Effect of the GCN2 inhibitor GCN2iB on arginine-restricted mouse MBEC4 brain endothelial cells

Mouse MBEC4 brain capillary endothelial cells, a blood-brain barrier model, were grown in low-arginine medium with GCN2iB or DMSO vehicle. Arginine shortage activates the kinase GCN2, which phosphorylates eIF2alpha and raises ATF4, a transcription factor that induces amino acid transporters and metabolic enzymes. GCN2iB blocks GCN2, so this comparison shows which parts of the arginine response depend on it.

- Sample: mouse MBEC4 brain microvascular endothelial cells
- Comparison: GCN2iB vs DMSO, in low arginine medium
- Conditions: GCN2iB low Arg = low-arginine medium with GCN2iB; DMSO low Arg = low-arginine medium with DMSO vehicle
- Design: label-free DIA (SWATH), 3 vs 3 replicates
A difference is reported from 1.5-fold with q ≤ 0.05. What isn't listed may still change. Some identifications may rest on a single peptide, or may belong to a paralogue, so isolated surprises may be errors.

Of 5882 proteins compared, 28 were higher and 47 lower in “GCN2iB low Arg” than in “DMSO low Arg”.

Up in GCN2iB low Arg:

| symbol | fold change | replicates agreeing | q |
| --- | --- | --- | --- |
| Nfia | 2.4-fold | 3/3 | 0.009 |
| Tpst1 | 2.2-fold | 3/3 | 0.01 |
| Gtse1 | 2.1-fold | 3/3 | 1e-06 |
| Avpi1 | 2.1-fold | 3/3 | 0.001 |
| Tef | 2-fold | 3/3 | 0.004 |
| S100a1 | 2-fold | 3/3 | 0.0007 |
| Gltp | 1.7-fold | 3/3 | 6e-06 |
| Map2k5 | 1.7-fold | 3/3 | 0.01 |
| Marcksl1 | 1.7-fold | 3/3 | 2e-06 |
| Cdc42bpg | 1.7-fold | 3/3 | 0.002 |
| Prr11 | 1.7-fold | 3/3 | 0.0003 |
| Fbln2 | 1.7-fold | 3/3 | 0.03 |
| Kctd10 | 1.7-fold | 3/3 | 6e-05 |
| C3 | 1.7-fold | 3/3 | 0.03 |
| Ckap2 | 1.6-fold | 3/3 | 9e-06 |
| Dcxr | 1.6-fold | 3/3 | 0.003 |
| Ptgs2 | 1.6-fold | 3/3 | 5e-06 |
| Pmm1 | 1.6-fold | 3/3 | 2e-05 |
| Fosl1 | 1.6-fold | 3/3 | 0.009 |
| Phlda3 | 1.6-fold | 3/3 | 0.02 |
| Tnfrsf23 | 1.6-fold | 3/3 | 0.01 |
| Gabarap/Gabarapl1/Gabarapl2 | 1.6-fold | 3/3 | 3e-05 |
| Znf385a | 1.6-fold | 3/3 | 0.007 |
| Rapgef1 | 1.5-fold | 3/3 | 0.02 |
| Rab13 | 1.5-fold | 2/2 | 0.01 |
| Itga6 | 1.5-fold | 3/3 | 0.002 |
| Tmem176b | 1.5-fold | 3/3 | 0.0007 |
| Med4 | 1.5-fold | 3/3 | 0.01 |

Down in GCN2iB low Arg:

| symbol | fold change | replicates agreeing | q |
| --- | --- | --- | --- |
| Cth | 2.8-fold | 3/3 | 2e-07 |
| Slc7a1 | 2.6-fold | 3/3 | 5e-05 |
| R3hdm4 | 2.5-fold | 2/2 | 0.009 |
| Slc6a9 | 2.5-fold | 3/3 | 2e-05 |
| Dync2li1 | 2.3-fold | 3/3 | 0.002 |
| Eif1ad | 2.3-fold | 3/3 | 3e-06 |
| Steap1 | 2.2-fold | 3/3 | 0.001 |
| Slc1a5 | 2.2-fold | 3/3 | 9e-07 |
| Sesn2 | 2.1-fold | 2/2 | 0.007 |
| Slc1a4 | 2.1-fold | 3/3 | 1e-06 |
| Ghitm | 2.1-fold | 2/2 | 0.001 |
| Gpt2 | 2.1-fold | 3/3 | 1e-06 |
| Dynlt3 | 2.1-fold | 3/3 | 0.003 |
| Acot2 | 2.1-fold | 3/3 | 9e-07 |
| Phf10 | 2-fold | 3/3 | 3e-05 |
| Reep6 | 2-fold | 3/3 | 0.0005 |
| Tspyl4 | 2-fold | 3/3 | 0.007 |
| Ero1a | 2-fold | 3/3 | 9e-07 |
| Fads3 | 2-fold | 3/3 | 3e-05 |
| Stard5 | 1.9-fold | 3/3 | 0.001 |
| Cyb5r1 | 1.9-fold | 3/3 | 1e-06 |
| Pycr1 | 1.9-fold | 3/3 | 7e-06 |
| Gorasp1 | 1.9-fold | 3/3 | 0.02 |
| Mthfd2 | 1.8-fold | 3/3 | 5e-06 |
| Aldh1l2/Aldh1l1 | 1.8-fold | 3/3 | 1e-06 |
| Niban1 | 1.8-fold | 3/3 | 0.002 |
| Herpud1 | 1.8-fold | 3/3 | 0.0005 |
| Psph | 1.8-fold | 3/3 | 2e-06 |
| Dhrs7 | 1.8-fold | 3/3 | 0.0001 |
| Slc3a2 | 1.8-fold | 3/3 | 2e-06 |
| Rrm2b | 1.8-fold | 3/3 | 0.009 |
| Slc7a5 | 1.8-fold | 3/3 | 3e-05 |
| Wdr90 | 1.7-fold | 3/3 | 0.02 |
| Slc38a2 | 1.7-fold | 3/3 | 7e-06 |
| Ifrd2 | 1.7-fold | 3/3 | 0.0001 |
| Mtm1 | 1.7-fold | 3/3 | 0.02 |
| Papolg | 1.7-fold | 3/3 | 0.01 |
| Adh7 | 1.7-fold | 3/3 | 2e-05 |
| Ndrg1 | 1.6-fold | 3/3 | 5e-06 |
| Scpep1 | 1.6-fold | 3/3 | 0.0008 |
| Hax1 | 1.6-fold | 3/3 | 0.001 |
| Slc38a1 | 1.6-fold | 3/3 | 0.003 |
| Tfe3 | 1.6-fold | 3/3 | 0.0007 |
| Tom1l1 | 1.6-fold | 3/3 | 0.0002 |
| Leprotl1 | 1.6-fold | 3/3 | 0.04 |
| Gtpbp2 | 1.5-fold | 2/2 | 0.01 |
| Ptcd1 | 1.5-fold | 3/3 | 0.02 |

Blocking GCN2 lowers several amino acid transporters (Slc7a1, Slc1a5, Slc1a4, Slc6a9) and ATF4-driven enzymes such as cystathionine gamma-lyase, Gpt2, Pycr1, Psph and Mthfd2. Sestrin-2 and Herpud1, also stress-inducible ATF4 targets, decrease as well.